== Trypanosoma cruzi Putative mitochondrial RNA binding protein (C4B63_44g192) [A0A2V2V6W5] ==

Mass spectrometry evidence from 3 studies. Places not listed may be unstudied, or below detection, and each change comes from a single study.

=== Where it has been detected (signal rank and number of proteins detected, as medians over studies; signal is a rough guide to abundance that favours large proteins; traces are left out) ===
* trypomastigotes; no. 1300 of 2300 (1 study)

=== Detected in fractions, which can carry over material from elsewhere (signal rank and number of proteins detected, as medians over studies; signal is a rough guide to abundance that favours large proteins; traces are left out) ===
* cultured cells, soluble fraction; no. 370 of 2000 (1 study)

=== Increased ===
* amastigotes vs epimastigotes, in Trypanosoma cruzi Sylvio X10 amastigotes purified from infected H9-C2 cardiomyocyte cultures vs Trypanosoma cruzi Sylvio X10 epimastigotes from axenic culture: 4.3-fold (n=4)
* cell-derived trypomastigotes vs epimastigotes, in Trypanosoma cruzi Sylvio X10 cell culture-derived trypomastigotes from infected H9-C2 cardiomyocyte cultures vs Trypanosoma cruzi Sylvio X10 epimastigotes from axenic culture: 3.6-fold (n=4)